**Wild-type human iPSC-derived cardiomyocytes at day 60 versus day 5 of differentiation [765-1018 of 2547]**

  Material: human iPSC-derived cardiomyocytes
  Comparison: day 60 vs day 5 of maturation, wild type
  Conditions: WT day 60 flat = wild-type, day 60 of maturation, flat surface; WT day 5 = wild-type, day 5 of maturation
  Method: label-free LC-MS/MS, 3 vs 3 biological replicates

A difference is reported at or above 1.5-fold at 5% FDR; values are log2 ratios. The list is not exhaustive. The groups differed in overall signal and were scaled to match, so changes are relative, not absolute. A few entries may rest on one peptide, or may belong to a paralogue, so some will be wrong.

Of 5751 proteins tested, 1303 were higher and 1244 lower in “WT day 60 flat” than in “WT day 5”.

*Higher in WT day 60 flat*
Gene name	Description	Log2 ratio	Replicates agreeing
ITGA7	Integrin alpha-7	+3.9	3/3
MYLK3	Myosin light chain kinase 3	+3.9	3/3
MRPS18B	Small ribosomal subunit protein mS40	+3.9	3/3
MOCS2	Molybdopterin synthase catalytic subunit	+3.8	3/3
LGALS3BP	Galectin-3-binding protein	+3.8	3/3
DPP7	Dipeptidyl peptidase 2	+3.8	3/3
COPS9	COP9 signalosome complex subunit 9	+3.8	2/2
SPATA20	Spermatogenesis-associated protein 20	+3.8	3/3
TPM1	Tropomyosin alpha-1 chain	+3.8	3/3
KATNAL1	Katanin p60 ATPase-containing subunit A-like 1	+3.8	3/3
BGN	Biglycan	+3.8	3/3
RTN4	Reticulon-4	+3.8	3/3
ITM2C	Integral membrane protein 2	+3.8	3/3
KGD4	Alpha-ketoglutarate dehydrogenase component 4	+3.8	3/3
ZNF507	ZNF507 protein	+3.8	2/2
CAMK2A	Calcium/calmodulin-dependent protein kinase	+3.8	3/3
AK1	Adenylate kinase isoenzyme 1	+3.8	3/3
MCEE	Methylmalonyl-CoA epimerase, mitochondrial	+3.7	3/3
SNAP91	Clathrin coat assembly protein AP180	+3.7	3/3
SOD2	Superoxide dismutase [Mn], mitochondrial	+3.7	3/3
ACO2	Aconitate hydratase, mitochondrial	+3.7	3/3
IDH3B	Isocitrate dehydrogenase [NAD] subunit beta, mitochondrial	+3.7	3/3
ETFRF1	Electron transfer flavoprotein regulatory factor 1	+3.7	3/3
MMP15	Matrix metalloproteinase-15	+3.7	3/3
CCNY	Cyclin-Y	+3.7	3/3
PRUNE1	Exopolyphosphatase PRUNE1	+3.7	3/3
FHIT	Bis(5'-adenosyl)-triphosphatase	+3.7	3/3
TMLHE	Trimethyllysine dioxygenase, mitochondrial	+3.7	3/3
NUBPL	Iron-sulfur cluster transfer protein NUBPL	+3.7	3/3
GSN	Actin-depolymerizing factor	+3.7	3/3
LMNA	Prelamin-A/C	+3.7	3/3
NEXN	Nexilin	+3.7	3/3
LAMC1	Laminin subunit gamma-1	+3.7	3/3
PRKACB	cAMP-dependent protein kinase	+3.7	3/3
RIT1	GTP-binding protein Rit1	+3.6	3/3
NIPSNAP3A	Protein NipSnap homolog 3A	+3.6	3/3
COL4A2	Collagen alpha-2(IV) chain	+3.6	3/3
GFER	FAD-linked sulfhydryl oxidase ALR	+3.6	3/3
MYO18A	Unconventional myosin-XVIIIa	+3.6	3/3
OXCT1	Succinyl-CoA:3-ketoacid coenzyme A transferase 1, mitochondrial	+3.6	3/3
FRY	Protein furry homolog	+3.6	3/3
HSDL2	Hydroxysteroid dehydrogenase-like protein 2	+3.6	3/3
LPL	Lipoprotein lipase	+3.6	3/3
CACNA2D1	Voltage-dependent calcium channel subunit alpha-2/delta-1	+3.6	3/3
PRKAB2	5'-AMP-activated protein kinase subunit beta-2	+3.6	3/3
PPP2R5A	Serine/threonine-protein phosphatase 2A 56 kDa regulatory subunit alpha isoform	+3.6	3/3
ETHE1	Persulfide dioxygenase ETHE1, mitochondrial	+3.6	3/3
MAP3K20	Mitogen-activated protein kinase kinase kinase 20	+3.6	3/3
GYS1	Glycogen [starch] synthase, muscle	+3.5	3/3
PRKAA1	5'-AMP-activated protein kinase catalytic subunit alpha-1	+3.5	3/3
SUCLG1	Succinate--CoA ligase [ADP/GDP-forming] subunit alpha, mitochondrial	+3.5	3/3
PDK2	[Pyruvate dehydrogenase (acetyl-transferring)] kinase isozyme 2, mitochondrial	+3.5	3/3
TBC1D4	TBC1 domain family member 4	+3.5	3/3
PHLDB2	Pleckstrin homology-like domain family B member 2	+3.5	3/3
PRKAR1A	cAMP-dependent protein kinase type I-alpha regulatory subunit	+3.5	3/3
ALAD	Delta-aminolevulinic acid dehydratase	+3.5	3/3
HDHD3	Haloacid dehalogenase-like hydrolase domain-containing protein 3	+3.5	3/3
HECW2	E3 ubiquitin-protein ligase HECW2	+3.5	2/2
HADHA	Enoyl-CoA hydratase	+3.5	3/3
EPS8	Epidermal growth factor receptor kinase substrate 8	+3.5	3/3
COQ3	Ubiquinone biosynthesis O-methyltransferase, mitochondrial	+3.5	3/3
FHL1	Four and a half LIM domains protein 1	+3.5	3/3
VPS28	Vacuolar protein sorting-associated protein 28 homolog	+3.5	3/3
REEP5	Receptor expression-enhancing protein	+3.5	3/3
MMAA	Methylmalonic aciduria type A protein, mitochondrial	+3.5	3/3
PLEKHA7	Pleckstrin homology domain-containing family A member 7	+3.5	3/3
TBX20	T-box transcription factor TBX20	+3.5	3/3
ETFA	Electron transfer flavoprotein subunit alpha, mitochondrial	+3.5	3/3
LPP	Lipoma-preferred partner	+3.4	3/3
S100A10	Protein S100-A10	+3.4	3/3
GBE1	1,4-alpha-glucan-branching enzyme	+3.4	3/3
ACSS2	Acetyl-coenzyme A synthetase, cytoplasmic	+3.4	3/3
MRPS18C	Small ribosomal subunit protein bS18m	+3.4	3/3
ADSS1	Adenylosuccinate synthetase isozyme 1	+3.4	3/3
FLNC	Filamin-C	+3.4	3/3
NAXD	ATP-dependent (S)-NAD(P)H-hydrate dehydratase	+3.4	3/3
ARVCF	Armadillo repeat protein deleted in velo-cardio-facial syndrome	+3.4	3/3
DTNA	Dystrobrevin alpha	+3.4	3/3
LACTB	Serine beta-lactamase-like protein LACTB, mitochondrial	+3.4	3/3
TXNRD2	Thioredoxin-disulfide reductase	+3.4	3/3
ATP6V0A1	V-type proton ATPase subunit a	+3.4	3/3
CYB5R3	NADH-cytochrome b5 reductase 3	+3.4	3/3
CD47	Leukocyte surface antigen CD47	+3.4	3/3
RNH1	Ribonuclease inhibitor	+3.4	3/3
ATP2A2	Sarcoplasmic/endoplasmic reticulum calcium ATPase 2	+3.4	3/3
HSPA14	Heat shock 70 kDa protein 14	+3.4	3/3
FHOD3	FH1/FH2 domain-containing protein 3	+3.4	3/3
CS	Citrate synthase, mitochondrial	+3.4	3/3
UBR3	E3 ubiquitin-protein ligase UBR3	+3.4	3/3
ACOT9	Acyl-coenzyme A thioesterase 9, mitochondrial	+3.4	3/3
HIBADH	3-hydroxyisobutyrate dehydrogenase, mitochondrial	+3.4	3/3
DTX3L	E3 ubiquitin-protein ligase DTX3L	+3.4	3/3
GPX1	Glutathione peroxidase 1	+3.3	3/3
SLC12A4	Solute carrier family 12 member 4	+3.3	3/3
ANPEP	Aminopeptidase N	+3.3	2/2
MICAL3	[F-actin]-monooxygenase MICAL3	+3.3	3/3
PPP3CC	Protein-serine/threonine phosphatase	+3.3	3/3
FAM98C	Protein FAM98C	+3.3	3/3
EFHD1	EF-hand domain-containing protein D1	+3.3	3/3
CTSB	Cathepsin B	+3.3	3/3
HSPA5	Endoplasmic reticulum chaperone BiP	+3.3	3/3
CLIC5	Chloride intracellular channel protein 5	+3.3	3/3
COQ6	Ubiquinone biosynthesis monooxygenase COQ6, mitochondrial	+3.3	3/3
RYR1	Ryanodine receptor 1	+3.3	2/2
HADH	Hydroxyacyl-coenzyme A dehydrogenase, mitochondrial	+3.3	3/3
FECH	Ferrochelatase, mitochondrial	+3.3	3/3
TXLNB	Beta-taxilin	+3.3	3/3
PDK1	[Pyruvate dehydrogenase (acetyl-transferring)] kinase isozyme 1, mitochondrial	+3.3	3/3
TMEM245	Transmembrane protein 245	+3.3	3/3
HACD1	Very-long-chain (3R)-3-hydroxyacyl-CoA dehydratase 1	+3.3	3/3
TYK2	Tyrosine-protein kinase	+3.3	3/3
PKP2	Plakophilin-2	+3.3	3/3
ALDH4A1	Delta-1-pyrroline-5-carboxylate dehydrogenase, mitochondrial	+3.3	3/3
ATP1A3	Sodium/potassium-transporting ATPase subunit alpha-3	+3.3	3/3
NEBL	Nebulette	+3.3	3/3
SLC25A4	ADP/ATP translocase 1	+3.2	3/3
PCCA	Propionyl-CoA carboxylase alpha chain, mitochondrial	+3.2	3/3
PLEKHA2	Pleckstrin homology domain-containing family A member 2	+3.2	3/3
SLC25A12	Electrogenic aspartate/glutamate antiporter SLC25A12, mitochondrial	+3.2	3/3
CLYBL	Citramalyl-CoA lyase, mitochondrial	+3.2	3/3
ACAT1	Acetyl-CoA acetyltransferase, mitochondrial	+3.2	3/3
MCAM	Cell surface glycoprotein MUC18	+3.2	3/3
ECSIT	Evolutionarily conserved signaling intermediate in Toll pathway, mitochondrial	+3.2	3/3
AK3	GTP:AMP phosphotransferase AK3, mitochondrial	+3.2	3/3
CSRP1	Cysteine and glycine-rich protein 1	+3.2	3/3
ITM2B	Integral membrane protein 2	+3.2	3/3
MCCC2	Methylcrotonoyl-CoA carboxylase beta chain, mitochondrial	+3.2	3/3

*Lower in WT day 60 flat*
Gene	Protein name	Log2 ratio	Replicates agreeing
SMC4	Structural maintenance of chromosomes protein 4	-2.8	3/3
CTBP2	C-terminal-binding protein 2	-2.8	3/3
IFT172	Intraflagellar transport protein 172 homolog	-2.8	2/2
SAE1	SUMO-activating enzyme subunit 1	-2.8	3/3
VRK1	Serine/threonine-protein kinase VRK1	-2.8	3/3
CTSC	Dipeptidyl peptidase 1	-2.8	3/3
BCL9	B-cell CLL/lymphoma 9 protein	-2.8	2/2
NET1	Neuroepithelial cell-transforming gene 1 protein	-2.8	2/2
XPO6	Exportin-6	-2.8	3/3
PLS1	Plastin-1	-2.8	3/3
VRTN	Vertnin	-2.8	3/3
SPTLC2	Serine palmitoyltransferase 2	-2.8	2/2
MME	Atriopeptidase	-2.8	3/3
PSME3	Proteasome activator complex subunit 3	-2.8	3/3
DNMT1	DNA (cytosine-5)-methyltransferase	-2.8	3/3
YOD1	Ubiquitin thioesterase OTU1	-2.8	3/3
KRI1	Protein KRI1 homolog	-2.8	2/2
GRWD1	Glutamate-rich WD repeat-containing protein 1	-2.8	3/3
MAP4K5	Mitogen-activated protein kinase kinase kinase kinase 5	-2.8	2/2
TASOR	Protein TASOR	-2.7	2/2
FAM76B	Protein FAM76B	-2.7	3/3
DDX56	Probable ATP-dependent RNA helicase DDX56	-2.7	2/2
CHD7	Chromodomain-helicase-DNA-binding protein 7	-2.7	2/2
CBX2	Chromobox protein homolog 2	-2.7	2/2
MTAP	S-methyl-5'-thioadenosine phosphorylase	-2.7	3/3
CDK5RAP1	Mitochondrial tRNA methylthiotransferase CDK5RAP1	-2.7	3/3
SPC24	Kinetochore protein Spc24	-2.7	3/3
CHEK2	Serine/threonine-protein kinase Chk2	-2.7	3/3
VANGL2	Vang-like protein 2	-2.7	2/2
AKR1C3	Aldo-keto reductase family 1 member C3	-2.7	2/2
FAM83H	Protein FAM83H	-2.7	2/2
PLRG1	Pleiotropic regulator 1	-2.7	3/3
PAK1	Serine/threonine-protein kinase PAK 1	-2.7	3/3
TNKS1BP1	182 kDa tankyrase-1-binding protein	-2.7	3/3
CAAP1	Caspase activity and apoptosis inhibitor 1	-2.7	2/2
SLX9	Ribosome biogenesis protein SLX9 homolog	-2.7	2/2
P3H2	Prolyl 3-hydroxylase 2	-2.7	3/3
CIAO2B	Cytosolic iron-sulfur assembly component 2B	-2.7	3/3
KHDC4	KH homology domain-containing protein 4	-2.7	2/2
SAAL1	Protein SAAL1	-2.7	3/3
ZNF460	Zinc finger protein 460	-2.7	2/2
CHD8	Chromodomain-helicase-DNA-binding protein 8	-2.7	3/3
NIPBL	Nipped-B protein	-2.6	3/3
MAN2A1	Alpha-mannosidase 2	-2.6	3/3
POGK	Pogo transposable element with KRAB domain	-2.6	2/2
CIP2A	Protein CIP2A	-2.6	3/3
VIL1	Villin-1	-2.6	3/3
BRD3	Bromodomain-containing protein 3	-2.6	3/3
EPB41	Protein 4.1	-2.6	3/3
GALNT7	N-acetylgalactosaminyltransferase 7	-2.6	3/3
ITSN1	Intersectin-1	-2.6	3/3
DDI2	Protein DDI1 homolog 2	-2.6	3/3
CIT	Citron Rho-interacting kinase	-2.6	3/3
MTHFD2	Methenyltetrahydrofolate cyclohydrolase	-2.6	3/3
UCK2	Uridine/cytidine kinase	-2.6	2/2
ZNF146	Zinc finger protein OZF	-2.6	2/2
DUT	Deoxyuridine 5'-triphosphate nucleotidohydrolase	-2.6	3/3
WDR43	WD repeat-containing protein 43	-2.6	3/3
PSAT1	Phosphoserine aminotransferase	-2.6	3/3
GLDC	Glycine dehydrogenase (decarboxylating), mitochondrial	-2.6	2/2
DNAJC9	DnaJ homolog subfamily C member 9	-2.6	3/3
SUPT16H	FACT complex subunit SPT16	-2.5	3/3
FASN	Fatty acid synthase	-2.5	3/3
ROR2	Tyrosine-protein kinase transmembrane receptor ROR2	-2.5	2/2
WDR54	WD repeat-containing protein 54	-2.5	3/3
UNC45A	Protein unc-45 homolog A	-2.5	3/3
POLD2	DNA polymerase delta subunit 2	-2.5	3/3
POLD3	DNA polymerase delta subunit 3	-2.5	3/3
MRFAP1	MORF4 family-associated protein 1	-2.5	3/3
DALRD3	DALR anticodon-binding domain-containing protein 3	-2.5	3/3
TK1	Thymidine kinase, cytosolic	-2.5	3/3
GSE1	Genetic suppressor element 1	-2.5	3/3
IFT20	Intraflagellar transport protein 20 homolog	-2.5	3/3
NUP37	Nucleoporin Nup37	-2.5	3/3
PAXBP1	PAX3- and PAX7-binding protein 1	-2.5	3/3
ERICH1	Glutamate-rich protein 1	-2.5	2/2
MCC	Colorectal mutant cancer protein	-2.5	3/3
PTAR1	Protein prenyltransferase alpha subunit repeat-containing protein 1	-2.5	3/3
CDC40	Pre-mRNA-processing factor 17	-2.5	3/3
LSG1	Large subunit GTPase 1 homolog	-2.5	3/3
DBR1	Lariat debranching enzyme	-2.5	3/3
LCP1	Plastin-2	-2.5	2/2
RNASEH2B	Ribonuclease H2 subunit B	-2.5	3/3
TOP2A	DNA topoisomerase 2-alpha	-2.5	3/3
SLC4A1AP	Kanadaptin	-2.5	3/3
RIPK2	Receptor-interacting serine/threonine-protein kinase 2	-2.5	2/2
TSR1	Pre-rRNA-processing protein TSR1 homolog	-2.5	3/3
KIF3C	Kinesin-like protein	-2.5	3/3
MPHOSPH10	U3 small nucleolar ribonucleoprotein protein MPP10	-2.5	3/3
RRS1	Ribosome biogenesis regulatory protein homolog	-2.4	3/3
RTF2	Replication termination factor 2	-2.4	3/3
DCAF13	DDB1- and CUL4-associated factor 13	-2.4	3/3
POLD1	DNA polymerase	-2.4	3/3
PUM3	Pumilio homolog 3	-2.4	3/3
SEC23B	Protein transport protein Sec23B	-2.4	3/3
IRF3	Interferon regulatory factor 3	-2.4	3/3
CYB5R2	NADH-cytochrome b5 reductase 2	-2.4	3/3
TOP1	DNA topoisomerase 1	-2.4	3/3
PTBP1	Polypyrimidine tract-binding protein 1	-2.4	3/3
G3BP1	Ras GTPase-activating protein-binding protein 1	-2.4	3/3
MRTO4	mRNA turnover protein 4 homolog	-2.4	3/3
WDR70	WD repeat-containing protein 70	-2.4	3/3
NOSIP	Nitric oxide synthase-interacting protein	-2.4	3/3
GNPNAT1	Glucosamine 6-phosphate N-acetyltransferase	-2.4	3/3
A0A3B3ITS5	DNA polymerase alpha subunit B	-2.4	3/3
PLEKHM2	Pleckstrin homology domain-containing family M member 2	-2.4	3/3
GTF3C3	General transcription factor 3C polypeptide 3	-2.4	3/3
C5orf22	UPF0489 protein C5orf22	-2.4	2/2
DOCK1	Dedicator of cytokinesis protein 1	-2.4	3/3
LDB1	LIM domain-binding protein 1	-2.4	3/3
CD2BP2	CD2 antigen cytoplasmic tail-binding protein 2	-2.4	3/3
FTSJ3	pre-rRNA 2'-O-ribose RNA methyltransferase FTSJ3	-2.4	3/3
MSH6	DNA mismatch repair protein Msh6	-2.4	3/3
NQO1	NAD(P)H dehydrogenase [quinone] 1	-2.4	2/2
USP48	Ubiquitin carboxyl-terminal hydrolase 48	-2.4	3/3
ARID1A	AT-rich interactive domain-containing protein 1A	-2.3	3/3
LIG1	DNA ligase	-2.3	3/3
MCM3	DNA replication licensing factor MCM3	-2.3	3/3
UBA2	SUMO-activating enzyme subunit 2	-2.3	3/3
LPCAT1	Lysophosphatidylcholine acyltransferase 1	-2.3	3/3
MCM4	DNA replication licensing factor MCM4	-2.3	3/3
BCCIP	BRCA2 and CDKN1A-interacting protein	-2.3	3/3
EXOSC7	Exosome complex component RRP42	-2.3	3/3
UBR7	Putative E3 ubiquitin-protein ligase UBR7	-2.3	3/3
LAMTOR1	Ragulator complex protein LAMTOR1	-2.3	3/3
AATF	Protein AATF	-2.3	3/3
EP400	E1A-binding protein p400	-2.3	3/3